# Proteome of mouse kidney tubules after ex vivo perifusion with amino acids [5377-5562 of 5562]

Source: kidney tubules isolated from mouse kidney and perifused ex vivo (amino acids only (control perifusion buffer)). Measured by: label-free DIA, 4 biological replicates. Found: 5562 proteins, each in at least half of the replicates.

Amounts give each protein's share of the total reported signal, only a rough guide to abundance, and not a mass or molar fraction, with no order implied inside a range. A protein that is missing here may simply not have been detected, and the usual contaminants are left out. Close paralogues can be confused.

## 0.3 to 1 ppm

| symbol | protein |
| --- | --- |
| Adck2 | Uncharacterized aarF domain-containing protein kinase 2 |
| Adss1 | Adenylosuccinate synthetase isozyme 1 |
| Aldh18a1 | Delta-1-pyrroline-5-carboxylate synthase |
| Ap5m1 | AP-5 complex subunit mu-1 |
| Apc | Adenomatous polyposis coli protein |
| Aplp2 | Amyloid beta precursor like protein 2 |
| Arhgef15 | Rho guanine nucleotide exchange factor 15 |
| Armh3 | Armadillo-like helical domain-containing protein 3 |
| Atf2 | Cyclic AMP-dependent transcription factor ATF-2 |
| Bmpr2 | Bone morphogenetic protein receptor type-2 |
| Bms1 | BMS1 homolog, ribosome assembly protein (Yeast) |
| Cabin1 | Calcineurin binding protein 1 |
| Camk1 | Calcium/calmodulin-dependent protein kinase type 1 |
| Camsap1 | Calmodulin-regulated spectrin-associated protein 1 |
| Casp7 | Caspase-7 |
| Cdk5rap2 | CDK5 regulatory subunit-associated protein 2 |
| Cep135 | Centrosomal protein of 135 kDa |
| Cep170 | Centrosomal protein of 170 kDa |
| Cfdp1 | Craniofacial development protein 1 |
| Cinp | Cyclin-dependent kinase 2-interacting protein |
| Col12a1 | Collagen alpha-1(XII) chain |
| Cpeb2 | Cytoplasmic polyadenylation element-binding protein 2 |
| Cttnbp2 | Cortactin-binding protein 2 |
| Dera | Deoxyribose-phosphate aldolase |
| Dffa | DNA fragmentation factor subunit alpha |
| Dock6 | Dedicator of cytokinesis protein 6 |
| Dpf2 | Zinc finger protein ubi-d4 |
| Dpp8 | Dipeptidyl peptidase 8 |
| Ehmt2 | Histone-lysine N-methyltransferase EHMT2 |
| Elmo2 | Engulfment and cell motility protein 2 |
| Emcn | Endomucin |
| Erbb2 | Receptor tyrosine-protein kinase erbB-2 |
| Ercc3 | General transcription and DNA repair factor IIH helicase/translocase subunit XPB |
| Exoc3l4 | Exocyst complex component 3-like protein 4 |
| Fuca2 | Plasma alpha-L-fucosidase |
| Galnt4 | Polypeptide N-acetylgalactosaminyltransferase 4 |
| Igha | Immunoglobulin heavy constant alpha |
| Inpp5j | Phosphatidylinositol 4,5-bisphosphate 5-phosphatase A |
| Ints4 | Integrator complex subunit 4 |
| Irak2 | Interleukin-1 receptor-associated kinase-like 2 |
| Kank4 | KN motif and ankyrin repeat domain-containing protein 4 |
| Kansl1l | KAT8 regulatory NSL complex subunit 1-like protein |
| Katnal1 | Katanin p60 ATPase-containing subunit A-like 1 |
| Kctd21 | BTB/POZ domain-containing protein KCTD21 |
| Kdm5c | Lysine-specific demethylase 5C |
| Kmt2c | Histone-lysine N-methyltransferase 2C |
| L1cam | Neural cell adhesion molecule L1 |
| Lama2 | Laminin subunit alpha-2 |
| Marchf6 | E3 ubiquitin-protein ligase MARCHF6 |
| Mcf2l | Guanine nucleotide exchange factor DBS |
| Mdc1 | Mediator of DNA damage checkpoint protein 1 |
| Mef2d | Myocyte-specific enhancer factor 2D |
| Men1 | Menin |
| Mettl13 | eEF1A lysine and N-terminal methyltransferase |
| Mfsd4a | Major facilitator superfamily domain-containing protein 4A |
| Mgmt | Methylated-DNA--protein-cysteine methyltransferase |
| Mlx | Max-like protein X |
| Mocs2 | Molybdopterin synthase catalytic subunit |
| Mre11 | Double-strand break repair protein MRE11 |
| Nck2 | Cytoplasmic protein NCK2 |
| Nectin1 | Nectin-1 |
| Nf1 | Neurofibromin |
| Nf2 | Merlin |
| Ngp | Neutrophilic granule protein |
| Nol3 | Nucleolar protein 3 |
| Nop14 | Nucleolar protein 14 |
| Nt5dc2 | 5'-nucleotidase domain containing 2 |
| Palmd | Palmdelphin |
| Pan2 | PAN2-PAN3 deadenylation complex catalytic subunit Pan2 |
| Pcyox1l | Prenylcysteine oxidase 1-like |
| Pithd1 | PITH domain-containing protein 1 |
| Pja1 | E3 ubiquitin-protein ligase Praja-1 |
| Plcb4 | 1-phosphatidylinositol 4,5-bisphosphate phosphodiesterase |
| Pnisr | Arginine/serine-rich protein PNISR |
| Pold1 | DNA polymerase delta catalytic subunit |
| Pop1 | Processing of 1, ribonuclease P/MRP family, (S. cerevisiae) |
| Ppp1r12b | Protein phosphatase 1 regulatory subunit 12B |
| Prkcz | Protein kinase C zeta type |
| Ptk7 | Inactive tyrosine-protein kinase 7 |
| Rab11fip4 | Rab11 family-interacting protein 4 |
| Rabgef1 | Rab5 GDP/GTP exchange factor |
| Rai1 | Retinoic acid-induced protein 1 |
| Rasa2 | Ras GTPase-activating protein 2 |
| Rpp25l | Ribonuclease P protein subunit p25-like protein |
| Septin6 | Septin-6 |
| Serpina3n | Serine protease inhibitor A3N |
| Setd2 | Histone-lysine N-methyltransferase SETD2 |
| Sfswap | Splicing factor, suppressor of white-apricot homolog |
| Sh3glb2 | Endophilin-B2 |
| Slc22a7 | Solute carrier family 22 member 7 |
| Slc39a11 | Zinc transporter ZIP11 |
| Smarcc1 | SWI/SNF complex subunit SMARCC1 |
| Smg7 | Nonsense-mediated mRNA decay factor SMG7 |
| Snapin | SNARE-associated protein Snapin |
| Sntb1 | Beta-1-syntrophin |
| Snx33 | Sorting nexin-33 |
| Spats2 | Spermatogenesis-associated serine-rich protein 2 |
| Spint1 | Kunitz-type protease inhibitor 1 |
| Spns1 | Protein spinster homolog 1 |
| St7 | Suppressor of tumorigenicity 7 protein |
| Stx16 | Syntaxin-16 |
| Stx2 | Syntaxin-2 |
| Tab1 | TGF-beta-activated kinase 1 and MAP3K7-binding protein 1 |
| Taok2 | Serine/threonine-protein kinase TAO2 |
| Tars3 | Threonine--tRNA ligase 2, cytoplasmic |
| Tbc1d4 | TBC1 domain family member 4 |
| Tcf20 | Transcription factor 20 |
| Tlcd4 | TLC domain-containing protein 4 |
| Tlk1 | Serine/threonine-protein kinase tousled-like 1 |
| Tmco3 | Transmembrane and coiled-coil domain-containing protein 3 |
| Tmem41b | Transmembrane protein 41B |
| Traf6 | TNF receptor-associated factor 6 |
| Trit1 | tRNA dimethylallyltransferase |
| Trmt5 | tRNA (guanine(37)-N(1))-methyltransferase |
| Tspan14 | Tetraspanin-14 |
| Tubgcp2 | Gamma-tubulin complex component 2 |
| Utp20 | Small subunit processome component 20 homolog |
| Zbtb40 | Zinc finger and BTB domain containing 40 |
| Zfyve26 | Zinc finger FYVE domain-containing protein 26 |
| Znf609 | Zinc finger protein 609 |

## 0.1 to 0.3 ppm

| gene | name |
| --- | --- |
| Alg1 | Chitobiosyldiphosphodolichol beta-mannosyltransferase |
| Bcar3 | Breast cancer anti-estrogen resistance protein 3 homolog |
| Brd1 | Bromodomain-containing protein 1 |
| Brix1 | Ribosome biogenesis protein BRX1 homolog |
| Casc3 | Protein CASC3 |
| Cbx8 | Chromobox protein homolog 8 |
| Cd151 | CD151 antigen |
| Cdk12 | Cyclin-dependent kinase 12 |
| Cmip | C-Maf-inducing protein |
| Cttnbp2nl | CTTNBP2 N-terminal-like protein |
| Cyp2c23 | Cytochrome P450 2C44 |
| Cyrib | CYFIP-related Rac1 interactor B |
| Dab2ip | Disabled homolog 2-interacting protein |
| Dtna | Dystrobrevin alpha |
| Eif4enif1 | Eukaryotic translation initiation factor 4E transporter |
| Fam91a1 | Protein FAM91A1 |
| Fbxo21 | F-box only protein 21 |
| Gtpbp10 | GTP-binding protein 10 |
| Gucy1a1 | Guanylate cyclase soluble subunit alpha-1 |
| Heph | Hephaestin |
| Ift81 | Intraflagellar transport protein 81 homolog |
| Itga2 | Integrin alpha-2 |
| Llgl1 | Lethal(2) giant larvae protein homolog 1 |
| Maged2 | MAGE family member D2 |
| Mb21d2 | Nucleotidyltransferase MB21D2 |
| Mdp1 | Magnesium-dependent phosphatase 1 |
| Mthfd2l | Bifunctional methylenetetrahydrofolate dehydrogenase/cyclohydrolase 2, mitochondrial |
| Narf | Nuclear prelamin A recognition factor |
| Notch2 | Neurogenic locus notch homolog protein 2 |
| Oard1 | ADP-ribose glycohydrolase OARD1 |
| Parp4 | Protein mono-ADP-ribosyltransferase PARP4 |
| Pcf11 | Pre-mRNA cleavage complex 2 protein Pcf11 |
| Peak1 | Inactive tyrosine-protein kinase PEAK1 |
| Phldb1 | Pleckstrin homology-like domain family B member 1 |
| Polg | DNA polymerase subunit gamma-1 |
| Polr1c | DNA-directed RNA polymerases I and III subunit RPAC1 |
| Polr3a | DNA-directed RNA polymerase subunit |
| Rsrp1 | Arginine/serine-rich protein 1 |
| Setx | Probable helicase senataxin |
| Sh3d19 | SH3 domain-containing protein 19 |
| Slc16a14 | Monocarboxylate transporter 14 |
| Smg1 | Serine/threonine-protein kinase SMG1 |
| Srek1 | Splicing regulatory glutamine/lysine-rich protein 1 |
| Thoc6 | THO complex subunit 6 homolog |
| Tmub2 | Transmembrane and ubiquitin-like domain-containing protein 2 |
| Ttc4 | Tetratricopeptide repeat protein 4 |
| Ttf2 | Transcription termination factor 2 |
| Tti1 | TELO2-interacting protein 1 homolog |
| Utp6 | U3 small nucleolar RNA-associated protein 6 homolog |
| Vps37a | Vacuolar protein sorting-associated protein 37A |
| Zer1 | Protein zer-1 homolog |

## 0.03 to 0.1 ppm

| symbol | name |
| --- | --- |
| Alg9 | Alpha-1,2-mannosyltransferase ALG9 |
| Ccdc141 | Coiled-coil domain-containing protein 141 |
| Cdkal1 | Threonylcarbamoyladenosine tRNA methylthiotransferase |
| Ciz1 | CDKN1A interacting zinc finger protein 1 |
| Eif2d | Eukaryotic translation initiation factor 2D |
| Pno1 | RNA-binding protein PNO1 |
| Prkci | Protein kinase C iota type |
| Sh3bp5l | SH3 domain-binding protein 5-like |
| Snip1 | Smad nuclear-interacting protein 1 |
| Tp53rkb | EKC/KEOPS complex subunit Tp53rkb |

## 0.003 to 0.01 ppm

| gene | protein name |
| --- | --- |
| D17h6s53e | Uncharacterized protein C6orf47 homolog |
| Uck2 | Uridine-cytidine kinase 2 |

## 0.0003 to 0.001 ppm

| symbol | description |
| --- | --- |
| Jmjd7 | Bifunctional peptidase and (3S)-lysyl hydroxylase Jmjd7 |
| Znhit6 | Box C/D snoRNA protein 1 |

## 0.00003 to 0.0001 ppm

| gene | protein |
| --- | --- |
| Slc25a26 | Mitochondrial S-adenosylmethionine carrier protein |